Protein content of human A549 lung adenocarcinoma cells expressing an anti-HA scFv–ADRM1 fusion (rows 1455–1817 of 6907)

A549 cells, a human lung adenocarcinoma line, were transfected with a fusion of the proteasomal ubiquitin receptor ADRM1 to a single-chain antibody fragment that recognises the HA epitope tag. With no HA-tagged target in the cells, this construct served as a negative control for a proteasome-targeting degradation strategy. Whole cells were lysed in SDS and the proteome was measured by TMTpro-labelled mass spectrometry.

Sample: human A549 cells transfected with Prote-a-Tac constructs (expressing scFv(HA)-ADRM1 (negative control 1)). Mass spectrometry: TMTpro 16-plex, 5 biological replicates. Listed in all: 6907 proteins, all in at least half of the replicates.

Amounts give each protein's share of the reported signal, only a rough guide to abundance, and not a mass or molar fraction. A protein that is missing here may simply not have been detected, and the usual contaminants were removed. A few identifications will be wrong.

rank	gene	accession	protein	abundance (%)
1455	SMARCC1	Q92922	SWI/SNF complex subunit SMARCC1	0.016
1456	TMEM214	Q6NUQ4	Transmembrane protein 214	0.016
1457	RICTOR	Q6R327	Rapamycin-insensitive companion of mTOR	0.016
1458	RRS1	Q15050	Ribosome biogenesis regulatory protein homolog	0.016
1459	BLMH	Q13867	Bleomycin hydrolase	0.016
1460	CPSF6	Q16630	Cleavage and polyadenylation specificity factor subunit 6	0.016
1461	GTF3C4	Q9UKN8	General transcription factor 3C polypeptide 4	0.016
1462	PRDX4	Q13162	Peroxiredoxin-4	0.016
1463	UTP15	Q8TED0	U3 small nucleolar RNA-associated protein 15 homolog	0.016
1464	DENND4C	Q5VZ89	DENN domain-containing protein 4C	0.016
1465	KDM1A	O60341	Lysine-specific histone demethylase 1A	0.016
1466	ADD1	P35611	Alpha-adducin	0.016
1467	MRPS5	P82675	Small ribosomal subunit protein uS5m	0.016
1468	LAMC1	P11047	Laminin subunit gamma-1	0.016
1469	TDRD7	Q8NHU6	Tudor domain-containing protein 7	0.016
1470	ADRM1	Q16186	Proteasomal ubiquitin receptor ADRM1	0.016
1471	MTHFD2	P13995	Bifunctional methylenetetrahydrofolate dehydrogenase/cyclohydrolase, mitochondrial	0.016
1472	RFC4	P35249	Replication factor C subunit 4	0.016
1473	TRRAP	Q9Y4A5	Transformation/transcription domain-associated protein	0.015
1474	RPL38	P63173	Large ribosomal subunit protein eL38	0.015
1475	CDV3	Q9UKY7	Protein CDV3 homolog	0.015
1476	IGF2BP2	Q9Y6M1	Insulin-like growth factor 2 mRNA-binding protein 2	0.015
1477	MLEC	Q14165	Malectin	0.015
1478	ERP44	Q9BS26	Endoplasmic reticulum resident protein 44	0.015
1479	MRPL37	Q9BZE1	Large ribosomal subunit protein mL37	0.015
1480	ELMO2	Q96JJ3	Engulfment and cell motility protein 2	0.015
1481	NCAPH	Q15003	Condensin complex subunit 2	0.015
1482	LMCD1	Q9NZU5	LIM and cysteine-rich domains protein 1	0.015
1483	ITPR3	Q14573	Inositol 1,4,5-trisphosphate-gated calcium channel ITPR3	0.015
1484	CAB39	Q9Y376	Calcium-binding protein 39	0.015
1485	ADK	P55263	Adenosine kinase	0.015
1486	MANF	P55145	Mesencephalic astrocyte-derived neurotrophic factor	0.015
1487	RBM26	Q5T8P6	RNA-binding protein 26	0.015
1488	CORO1B	Q9BR76	Coronin-1B	0.015
1489	GGCT	O75223	Gamma-glutamylcyclotransferase	0.015
1490	MYG1	Q9HB07	MYG1 exonuclease	0.015
1491	MRPS15	P82914	Small ribosomal subunit protein uS15m	0.015
1492	ITGA2	P17301	Integrin alpha-2	0.015
1493	TRNT1	Q96Q11	CCA tRNA nucleotidyltransferase 1, mitochondrial	0.015
1494	UBE3C	Q15386	Ubiquitin-protein ligase E3C	0.015
1495	CLPB	Q9H078	Mitochondrial disaggregase	0.015
1496	ARPC1B	O15143	Actin-related protein 2/3 complex subunit 1B	0.015
1497	DLGAP5	Q15398	Disks large-associated protein 5	0.015
1498	NCEH1	Q6PIU2	Neutral cholesterol ester hydrolase 1	0.015
1499	KRR1	Q13601	KRR1 small subunit processome component homolog	0.015
1500	RAC1	P63000	Ras-related C3 botulinum toxin substrate 1	0.015
1501	ARF4	P18085	ADP-ribosylation factor 4	0.015
1502	GNPDA1	P46926	Glucosamine-6-phosphate deaminase 1	0.015
1503	UBE2O	Q9C0C9	(E3-independent) E2 ubiquitin-conjugating enzyme	0.015
1504	STK4	Q13043	Serine/threonine-protein kinase 4	0.015
1505	DHX8	Q14562	ATP-dependent RNA helicase DHX8	0.015
1506	RPS23	P62266	Small ribosomal subunit protein uS12	0.015
1507	DNAJC3	Q13217	DnaJ homolog subfamily C member 3	0.015
1508	SCYL2	Q6P3W7	SCY1-like protein 2	0.015
1509	MPST	P25325	3-mercaptopyruvate sulfurtransferase	0.015
1510	SLC2A1	P11166	Solute carrier family 2, facilitated glucose transporter member 1	0.015
1511	ARHGEF10	O15013	Rho guanine nucleotide exchange factor 10	0.015
1512	AP2A1	O95782	AP-2 complex subunit alpha-1	0.015
1513	OXSR1	O95747	Serine/threonine-protein kinase OSR1	0.015
1514	TPX2	Q9ULW0	Targeting protein for Xklp2	0.015
1515	PCBD1	P61457	Pterin-4-alpha-carbinolamine dehydratase	0.015
1516	PAF1	Q8N7H5	RNA polymerase II-associated factor 1 homolog	0.015
1517	GAA	P10253	Lysosomal alpha-glucosidase	0.015
1518	ANXA13	P27216	Annexin A13	0.015
1519	POLR3A	O14802	DNA-directed RNA polymerase III subunit RPC1	0.015
1520	WDR75	Q8IWA0	WD repeat-containing protein 75	0.015
1521	SPEN	Q96T58	Msx2-interacting protein	0.015
1522	DNAJC8	O75937	DnaJ homolog subfamily C member 8	0.015
1523	GEMIN4	P57678	Gem-associated protein 4	0.015
1524	CCDC124	Q96CT7	Coiled-coil domain-containing protein 124	0.015
1525	AGK	Q53H12	Acylglycerol kinase, mitochondrial	0.015
1526	ASH2L	Q9UBL3	Set1/Ash2 histone methyltransferase complex subunit ASH2	0.015
1527	PPP1R9B	Q96SB3	Neurabin-2	0.015
1528	DNM2	P50570	Dynamin-2	0.015
1529	SBDS	Q9Y3A5	Ribosome maturation protein SBDS	0.015
1530	NXF1	Q9UBU9	Nuclear RNA export factor 1	0.015
1531	TTC1	Q99614	Tetratricopeptide repeat protein 1	0.015
1532	UTP4	Q969X6	U3 small nucleolar RNA-associated protein 4 homolog	0.015
1533	BZW2	Q9Y6E2	eIF5-mimic protein 1	0.015
1534	MAT2B	Q9NZL9	Methionine adenosyltransferase 2 subunit beta	0.015
1535	TNPO3	Q9Y5L0	Transportin-3	0.015
1536	CNN2	Q99439	Calponin-2	0.015
1537	AGL	P35573	Glycogen debranching enzyme	0.015
1538	SUCLG1	P53597	Succinate--CoA ligase [ADP/GDP-forming] subunit alpha, mitochondrial	0.015
1539	SNRPD3	P62318	Small nuclear ribonucleoprotein Sm D3	0.015
1540	RAB14	P61106	Ras-related protein Rab-14	0.015
1541	PPP4R3A	Q6IN85	Serine/threonine-protein phosphatase 4 regulatory subunit 3A	0.015
1542	RPS27	P42677	Small ribosomal subunit protein eS27	0.015
1543	LMAN2	Q12907	Vesicular integral-membrane protein VIP36	0.015
1544	TKFC	Q3LXA3	Triokinase/FMN cyclase	0.015
1545	ATXN2	Q99700	Ataxin-2	0.015
1546	CDK11B	P21127	Cyclin-dependent kinase 11B	0.015
1547	RBBP6	Q7Z6E9	E3 ubiquitin-protein ligase RBBP6	0.015
1548	CUL2	Q13617	Cullin-2	0.015
1549	YTHDF1	Q9BYJ9	YTH domain-containing family protein 1	0.015
1550	RNH1	P13489	Ribonuclease inhibitor	0.015
1551	PSMB3	P49720	Proteasome subunit beta type-3	0.015
1552	SNX5	Q9Y5X3	Sorting nexin-5	0.015
1553	HINT1	P49773	Adenosine 5'-monophosphoramidase HINT1	0.015
1554	SETD3	Q86TU7	Actin-histidine N-methyltransferase	0.015
1555	AMPD2	Q01433	AMP deaminase 2	0.015
1556	NUTF2	P61970	Nuclear transport factor 2	0.015
1557	RBM17	Q96I25	Splicing factor 45	0.015
1558	PPFIBP1	Q86W92	Liprin-beta-1	0.015
1559	CBX1	P83916	Chromobox protein homolog 1	0.015
1560	CYCS	P99999	Cytochrome c	0.015
1561	MRPL15	Q9P015	Large ribosomal subunit protein uL15m	0.015
1562	HADH	Q16836	Hydroxyacyl-coenzyme A dehydrogenase, mitochondrial	0.015
1563	PRRC2A	P48634	Protein PRRC2A	0.015
1564	NUCKS1	Q9H1E3	Nuclear ubiquitous casein and cyclin-dependent kinase substrate 1	0.015
1565	RPL29	P47914	Large ribosomal subunit protein eL29	0.015
1566	HTATIP2	Q9BUP3	Protein HTATIP2	0.015
1567	LAMA5	O15230	Laminin subunit alpha-5	0.015
1568	CHMP1B	Q7LBR1	Charged multivesicular body protein 1b	0.015
1569	ERAP1	Q9NZ08	Endoplasmic reticulum aminopeptidase 1	0.015
1570	MRPL11	Q9Y3B7	Large ribosomal subunit protein uL11m	0.015
1571	VIRMA	Q69YN4	Protein virilizer homolog	0.015
1572	TUBGCP2	Q9BSJ2	Gamma-tubulin complex component 2	0.014
1573	HSPBP1	Q9NZL4	Hsp70-binding protein 1	0.014
1574	EPS15L1	Q9UBC2	Epidermal growth factor receptor substrate 15-like 1	0.014
1575	INTS1	Q8N201	Integrator complex subunit 1	0.014
1576	PUM1	Q14671	Pumilio homolog 1	0.014
1577	ATP1B1	P05026	Sodium/potassium-transporting ATPase subunit beta-1	0.014
1578	NHLRC2	Q8NBF2	NHL repeat-containing protein 2	0.014
1579	DDX50	Q9BQ39	ATP-dependent RNA helicase DDX50	0.014
1580	HSD17B12	Q53GQ0	Very-long-chain 3-oxoacyl-CoA reductase	0.014
1581	RCC1	P18754	Regulator of chromosome condensation	0.014
1582	CLPTM1	O96005	Putative lipid scramblase CLPTM1	0.014
1583	ZC3H4	Q9UPT8	Zinc finger CCCH domain-containing protein 4	0.014
1584	NANS	Q9NR45	N-acetylneuraminate-9-phosphate synthase	0.014
1585	STAT2	P52630	Signal transducer and activator of transcription 2	0.014
1586	MOV10	Q9HCE1	Helicase MOV-10	0.014
1587	PSMD8	P48556	26S proteasome non-ATPase regulatory subunit 8	0.014
1588	HMMR	O75330	Hyaluronan mediated motility receptor	0.014
1589	NUP160	Q12769	Nuclear pore complex protein Nup160	0.014
1590	RPL36A	P83881	Large ribosomal subunit protein eL42	0.014
1591	GLDC	P23378	Glycine dehydrogenase (decarboxylating), mitochondrial	0.014
1592	TAP2	Q03519	Antigen peptide transporter 2	0.014
1593	TNFAIP2	Q03169	Tumor necrosis factor alpha-induced protein 2	0.014
1594	HOOK3	Q86VS8	Protein Hook homolog 3	0.014
1595	PUS7	Q96PZ0	Pseudouridylate synthase 7 homolog	0.014
1596	PBDC1	Q9BVG4	Protein PBDC1	0.014
1597	MYO10	Q9HD67	Unconventional myosin-X	0.014
1598	SCARB2	Q14108	Lysosome membrane protein 2	0.014
1599	LAS1L	Q9Y4W2	Ribosomal biogenesis protein LAS1L	0.014
1600	NOC4L	Q9BVI4	Nucleolar complex protein 4 homolog	0.014
1601	HEBP1	Q9NRV9	Heme-binding protein 1	0.014
1602	GLS	O94925	Glutaminase kidney isoform, mitochondrial	0.014
1603	RETSAT	Q6NUM9	All-trans-retinol 13,14-reductase	0.014
1604	DDX47	Q9H0S4	Probable ATP-dependent RNA helicase DDX47	0.014
1605	CHD1L	Q86WJ1	Chromodomain-helicase-DNA-binding protein 1-like	0.014
1606	EMD	P50402	Emerin	0.014
1607	XPOT	O43592	Exportin-T	0.014
1608	NDUFV1	P49821	NADH dehydrogenase [ubiquinone] flavoprotein 1, mitochondrial	0.014
1609	ATP6V1H	Q9UI12	V-type proton ATPase subunit H	0.014
1610	THUMPD3	Q9BV44	tRNA (guanine(6)-N(2))-methyltransferase THUMP3	0.014
1611	NAXE	Q8NCW5	NAD(P)H-hydrate epimerase	0.014
1612	FHOD1	Q9Y613	FH1/FH2 domain-containing protein 1	0.014
1613	HAT1	O14929	Histone acetyltransferase type B catalytic subunit	0.014
1614	PPP1R7	Q15435	Protein phosphatase 1 regulatory subunit 7	0.014
1615	CSNK2A2	P19784	Casein kinase II subunit alpha'	0.014
1616	ENO2	P09104	Gamma-enolase	0.014
1617	ACAD9	Q9H845	Complex I assembly factor ACAD9, mitochondrial	0.014
1618	ELOC	Q15369	Elongin-C	0.014
1619	ENSA	O43768	Alpha-endosulfine	0.014
1620	PAPOLA	P51003	Poly(A) polymerase alpha	0.014
1621	RAB13	P51153	Ras-related protein Rab-13	0.014
1622	FAF2	Q96CS3	FAS-associated factor 2	0.014
1623	DNAJC10	Q8IXB1	DnaJ homolog subfamily C member 10	0.014
1624	PLRG1	O43660	Pleiotropic regulator 1	0.014
1625	SH3PXD2B	A1X283	SH3 and PX domain-containing protein 2B	0.014
1626	GNL2	Q13823	Nucleolar GTP-binding protein 2	0.014
1627	EXOC5	O00471	Exocyst complex component 5	0.014
1628	PSME3IP1	Q9GZU8	PSME3-interacting protein	0.014
1629	LRP1	Q07954	Prolow-density lipoprotein receptor-related protein 1	0.014
1630	SPTLC2	O15270	Serine palmitoyltransferase 2	0.014
1631	SEC63	Q9UGP8	Translocation protein SEC63 homolog	0.014
1632	STK26	Q9P289	Serine/threonine-protein kinase 26	0.014
1633	CSTB	P04080	Cystatin-B	0.014
1634	PLXNB2	O15031	Plexin-B2	0.014
1635	TOMM34	Q15785	Mitochondrial import receptor subunit TOM34	0.014
1636	MTOR	P42345	Serine/threonine-protein kinase mTOR	0.014
1637	PLCB3	Q01970	1-phosphatidylinositol 4,5-bisphosphate phosphodiesterase beta-3	0.014
1638	CTR9	Q6PD62	RNA polymerase-associated protein CTR9 homolog	0.014
1639	SRSF10	O75494	Serine/arginine-rich splicing factor 10	0.014
1640	CTSB	P07858	Cathepsin B	0.014
1641	RPS12	P25398	Small ribosomal subunit protein eS12	0.014
1642	GRSF1	Q12849	G-rich sequence factor 1	0.014
1643	RAB6A	P20340	Ras-related protein Rab-6A	0.014
1644	NCLN	Q969V3	BOS complex subunit NCLN	0.014
1645	PRKAR1A	P10644	cAMP-dependent protein kinase type I-alpha regulatory subunit	0.014
1646	ALDH4A1	P30038	Delta-1-pyrroline-5-carboxylate dehydrogenase, mitochondrial	0.014
1647	PCK2	Q16822	Phosphoenolpyruvate carboxykinase [GTP], mitochondrial	0.014
1648	RHEB	Q15382	GTP-binding protein Rheb	0.014
1649	SMU1	Q2TAY7	WD40 repeat-containing protein SMU1	0.014
1650	ATAD2	Q6PL18	ATPase family AAA domain-containing protein 2	0.014
1651	CUL5	Q93034	Cullin-5	0.014
1652	DNAJC2	Q99543	DnaJ homolog subfamily C member 2	0.014
1653	CFL2	Q9Y281	Cofilin-2	0.014
1654	KNOP1	Q1ED39	Lysine-rich nucleolar protein 1	0.014
1655	RUFY1	Q96T51	RUN and FYVE domain-containing protein 1	0.014
1656	CPSF3	Q9UKF6	Cleavage and polyadenylation specificity factor subunit 3	0.014
1657	NLRP2	Q9NX02	NACHT, LRR and PYD domains-containing protein 2	0.014
1658	PTPA	Q15257	Serine/threonine-protein phosphatase 2A activator	0.014
1659	SKIC2	Q15477	Superkiller complex protein 2	0.014
1660	CHMP5	Q9NZZ3	Charged multivesicular body protein 5	0.014
1661	ARHGAP35	Q9NRY4	Rho GTPase-activating protein 35	0.014
1662	HSPA14	Q0VDF9	Heat shock 70 kDa protein 14	0.014
1663	COX5B	P10606	Cytochrome c oxidase subunit 5B, mitochondrial	0.014
1664	ACADSB	P45954	Short/branched chain specific acyl-CoA dehydrogenase, mitochondrial	0.014
1665	SBNO1	A3KN83	Protein strawberry notch homolog 1	0.014
1666	FAM83H	Q6ZRV2	Protein FAM83H	0.014
1667	RPS26	P62854	Small ribosomal subunit protein eS26	0.014
1668	SLC38A10	Q9HBR0	Solute carrier family 38 member 10	0.014
1669	THOC1	Q96FV9	THO complex subunit 1	0.014
1670	NOP14	P78316	Nucleolar protein 14	0.014
1671	ZNF326	Q5BKZ1	DBIRD complex subunit ZNF326	0.014
1672	SORD	Q00796	Sorbitol dehydrogenase	0.014
1673	SRSF3	P84103	Serine/arginine-rich splicing factor 3	0.014
1674	CCDC86	Q9H6F5	Coiled-coil domain-containing protein 86	0.014
1675	DYNC1LI2	O43237	Cytoplasmic dynein 1 light intermediate chain 2	0.014
1676	SCD	O00767	Stearoyl-CoA desaturase	0.014
1677	ARPC3	O15145	Actin-related protein 2/3 complex subunit 3	0.014
1678	CPLX2	Q6PUV4	Complexin-2	0.014
1679	BPTF	Q12830	Nucleosome-remodeling factor subunit BPTF	0.014
1680	MYO15B	Q96JP2	Unconventional myosin-XVB	0.014
1681	EIF2B4	Q9UI10	Translation initiation factor eIF2B subunit delta	0.014
1682	UBAP2	Q5T6F2	Ubiquitin-associated protein 2	0.013
1683	IFIT5	Q13325	Interferon-induced protein with tetratricopeptide repeats 5	0.013
1684	DDX20	Q9UHI6	Probable ATP-dependent RNA helicase DDX20	0.013
1685	HSD17B11	Q8NBQ5	Estradiol 17-beta-dehydrogenase 11	0.013
1686	SEC62	Q99442	Translocation protein SEC62	0.013
1687	TRMT1L	Q7Z2T5	tRNA (guanine(27)-N(2))-dimethyltransferase	0.013
1688	HMGB2	P26583	High mobility group protein B2	0.013
1689	FASTKD5	Q7L8L6	FAST kinase domain-containing protein 5, mitochondrial	0.013
1690	TSG101	Q99816	Tumor susceptibility gene 101 protein	0.013
1691	EPS15	P42566	Epidermal growth factor receptor substrate 15	0.013
1692	EFL1	Q7Z2Z2	Elongation factor-like GTPase 1	0.013
1693	PUS1	Q9Y606	Pseudouridylate synthase 1 homolog	0.013
1694	ACOX1	Q15067	Peroxisomal acyl-coenzyme A oxidase 1	0.013
1695	HELLS	Q9NRZ9	Lymphoid-specific helicase	0.013
1696	NT5DC1	Q5TFE4	5'-nucleotidase domain-containing protein 1	0.013
1697	PPAT	Q06203	Amidophosphoribosyltransferase	0.013
1698	BROX	Q5VW32	BRO1 domain-containing protein BROX	0.013
1699	HMGN2	P05204	Non-histone chromosomal protein HMG-17	0.013
1700	PTPN23	Q9H3S7	Tyrosine-protein phosphatase non-receptor type 23	0.013
1701	LIG3	P49916	DNA ligase 3	0.013
1702	MRPL9	Q9BYD2	Large ribosomal subunit protein bL9m	0.013
1703	CDC23	Q9UJX2	Cell division cycle protein 23 homolog	0.013
1704	AFG2A	Q8NB90	ATPase family gene 2 protein homolog A	0.013
1705	FERMT2	Q96AC1	Fermitin family homolog 2	0.013
1706	PABPN1	Q86U42	Polyadenylate-binding protein 2	0.013
1707	KPNA3	O00505	Importin subunit alpha-4	0.013
1708	COG5	Q9UP83	Conserved oligomeric Golgi complex subunit 5	0.013
1709	CNOT3	O75175	CCR4-NOT transcription complex subunit 3	0.013
1710	STRBP	Q96SI9	Spermatid perinuclear RNA-binding protein	0.013
1711	RABL6	Q3YEC7	Rab-like protein 6	0.013
1712	DHX37	Q8IY37	Probable ATP-dependent RNA helicase DHX37	0.013
1713	PWP2	Q15269	Periodic tryptophan protein 2 homolog	0.013
1714	RBM39	Q14498	RNA-binding protein 39	0.013
1715	NDUFA10	O95299	NADH dehydrogenase [ubiquinone] 1 alpha subcomplex subunit 10, mitochondrial	0.013
1716	ZCCHC8	Q6NZY4	Zinc finger CCHC domain-containing protein 8	0.013
1717	ARID1A	O14497	AT-rich interactive domain-containing protein 1A	0.013
1718	CSRP1	P21291	Cysteine and glycine-rich protein 1	0.013
1719	IFIT2	P09913	Interferon-induced protein with tetratricopeptide repeats 2	0.013
1720	NBAS	A2RRP1	NBAS subunit of NRZ tethering complex	0.013
1721	MLH1	P40692	DNA mismatch repair protein Mlh1	0.013
1722	DHX36	Q9H2U1	ATP-dependent DNA/RNA helicase DHX36	0.013
1723	AP1B1	Q10567	AP-1 complex subunit beta-1	0.013
1724	ZNFX1	Q9P2E3	NFX1-type zinc finger-containing protein 1	0.013
1725	RAB34	Q9BZG1	Ras-related protein Rab-34	0.013
1726	FANCI	Q9NVI1	Fanconi anemia group I protein	0.013
1727	TATDN1	Q6P1N9	Deoxyribonuclease TATDN1	0.013
1728	NFKB2	Q00653	Nuclear factor NF-kappa-B p100 subunit	0.013
1729	GOLIM4	O00461	Golgi integral membrane protein 4	0.013
1730	TMED9	Q9BVK6	Transmembrane emp24 domain-containing protein 9	0.013
1731	PSME4	Q14997	Proteasome activator complex subunit 4	0.013
1732	XPC	Q01831	DNA repair protein complementing XP-C cells	0.013
1733	PRP4K	Q13523	Serine/threonine-protein kinase PRP4 homolog	0.013
1734	TAOK1	Q7L7X3	Serine/threonine-protein kinase TAO1	0.013
1735	CAVIN2	O95810	Caveolae-associated protein 2	0.013
1736	SLC25A6	P12236	ADP/ATP translocase 3	0.013
1737	H3-7	Q5TEC6	Histone H3-7	0.013
1738	CUX1	P39880	Homeobox protein cut-like 1	0.013
1739	SOD2	P04179	Superoxide dismutase [Mn], mitochondrial	0.013
1740	SPART	Q8N0X7	Spartin	0.013
1741	DDX56	Q9NY93	Probable ATP-dependent RNA helicase DDX56	0.013
1742	MICAL3	Q7RTP6	[F-actin]-monooxygenase MICAL3	0.013
1743	MPHOSPH10	O00566	U3 small nucleolar ribonucleoprotein protein MPP10	0.013
1744	DDX41	Q9UJV9	Probable ATP-dependent RNA helicase DDX41	0.013
1745	MIPEP	Q99797	Mitochondrial intermediate peptidase	0.013
1746	POLE	Q07864	DNA polymerase epsilon catalytic subunit A	0.013
1747	SPAST	Q9UBP0	Spastin	0.013
1748	H1-2	P16403	Histone H1.2	0.013
1749	EHBP1L1	Q8N3D4	EH domain-binding protein 1-like protein 1	0.013
1750	ATXN10	Q9UBB4	Ataxin-10	0.013
1751	CRK	P46108	Adapter molecule crk	0.013
1752	PSMD7	P51665	26S proteasome non-ATPase regulatory subunit 7	0.013
1753	PIK3R4	Q99570	Phosphoinositide 3-kinase regulatory subunit 4	0.013
1754	ACADM	P11310	Medium-chain specific acyl-CoA dehydrogenase, mitochondrial	0.013
1755	PAK4	O96013	Serine/threonine-protein kinase PAK 4	0.013
1756	MET	P08581	Hepatocyte growth factor receptor	0.013
1757	XPNPEP1	Q9NQW7	Xaa-Pro aminopeptidase 1	0.013
1758	RBM34	P42696	RNA-binding protein 34	0.013
1759	CD63	P08962	CD63 antigen	0.013
1760	MTA1	Q13330	Metastasis-associated protein MTA1	0.013
1761	H2AZ1	P0C0S5	Histone H2A.Z	0.013
1762	PRMT3	O60678	Protein arginine N-methyltransferase 3	0.013
1763	LARP7	Q4G0J3	La-related protein 7	0.013
1764	CRIP1	P50238	Cysteine-rich protein 1	0.013
1765	SH3KBP1	Q96B97	SH3 domain-containing kinase-binding protein 1	0.013
1766	POLR1B	Q9H9Y6	DNA-directed RNA polymerase I subunit RPA2	0.013
1767	FKBP5	Q13451	Peptidyl-prolyl cis-trans isomerase FKBP5	0.013
1768	VPS29	Q9UBQ0	Vacuolar protein sorting-associated protein 29	0.013
1769	SARS2	Q9NP81	Serine--tRNA ligase, mitochondrial	0.013
1770	FOCAD	Q5VW36	Focadhesin	0.013
1771	PRKACA	P17612	cAMP-dependent protein kinase catalytic subunit alpha	0.013
1772	RRP1B	Q14684	Ribosomal RNA processing protein 1 homolog B	0.013
1773	DNAJB11	Q9UBS4	DnaJ homolog subfamily B member 11	0.013
1774	H1-0	P07305	Histone H1.0	0.013
1775	CETN2	P41208	Centrin-2	0.013
1776	EXOC1	Q9NV70	Exocyst complex component 1	0.013
1777	POLR1E	Q9GZS1	DNA-directed RNA polymerase I subunit RPA49	0.013
1778	HMGN1	P05114	Non-histone chromosomal protein HMG-14	0.013
1779	FKBP15	Q5T1M5	FK506-binding protein 15	0.013
1780	TIPRL	O75663	TIP41-like protein	0.013
1781	RAB18	Q9NP72	Ras-related protein Rab-18	0.013
1782	POLDIP3	Q9BY77	Polymerase delta-interacting protein 3	0.013
1783	LUC7L	Q9NQ29	Putative RNA-binding protein Luc7-like 1	0.013
1784	CLTB	P09497	Clathrin light chain B	0.013
1785	ARFIP1	P53367	Arfaptin-1	0.013
1786	WASH2P	Q6VEQ5	WAS protein family homolog 2	0.013
1787	MRPS7	Q9Y2R9	Small ribosomal subunit protein uS7m	0.013
1788	GTF2E2	P29084	Transcription initiation factor IIE subunit beta	0.013
1789	PBK	Q96KB5	Lymphokine-activated killer T-cell-originated protein kinase	0.013
1790	SLC25A1	P53007	Tricarboxylate transport protein, mitochondrial	0.013
1791	EARS2	Q5JPH6	Nondiscriminating glutamyl-tRNA synthetase EARS2, mitochondrial	0.013
1792	TBC1D5	Q92609	TBC1 domain family member 5	0.013
1793	TRIP10	Q15642	Cdc42-interacting protein 4	0.013
1794	PRIM1	P49642	DNA primase small subunit	0.013
1795	MMS19	Q96T76	MMS19 nucleotide excision repair protein homolog	0.013
1796	PGLS	O95336	6-phosphogluconolactonase	0.013
1797	NBN	O60934	Nibrin	0.013
1798	QNG1	Q5T6V5	Queuosine 5'-phosphate N-glycosylase/hydrolase	0.013
1799	GORASP2	Q9H8Y8	Golgi reassembly-stacking protein 2	0.013
1800	RB1	P06400	Retinoblastoma-associated protein	0.013
1801	TRMT5	Q32P41	tRNA (guanine(37)-N(1))-methyltransferase	0.013
1802	AK4	P27144	Adenylate kinase 4, mitochondrial	0.013
1803	SMAP	O00193	Small acidic protein	0.013
1804	PTGES2	Q9H7Z7	Prostaglandin E synthase 2	0.013
1805	NUDCD1	Q96RS6	NudC domain-containing protein 1	0.013
1806	RSF1	Q96T23	Remodeling and spacing factor 1	0.013
1807	NENF	Q9UMX5	Neudesin	0.013
1808	CRAT	P43155	Carnitine O-acetyltransferase	0.013
1809	MRPS23	Q9Y3D9	Small ribosomal subunit protein mS23	0.013
1810	RHPN2	Q8IUC4	Rhophilin-2	0.013
1811	CUL4A	Q13619	Cullin-4A	0.012
1812	RSU1	Q15404	Ras suppressor protein 1	0.012
1813	MGST3	O14880	Glutathione S-transferase 3, mitochondrial	0.012
1814	UCK2	Q9BZX2	Uridine-cytidine kinase 2	0.012
1815	NEDD4L	Q96PU5	E3 ubiquitin-protein ligase NEDD4-like	0.012
1816	MYLK	Q15746	Myosin light chain kinase, smooth muscle	0.012
1817	DRG2	P55039	Developmentally-regulated GTP-binding protein 2	0.012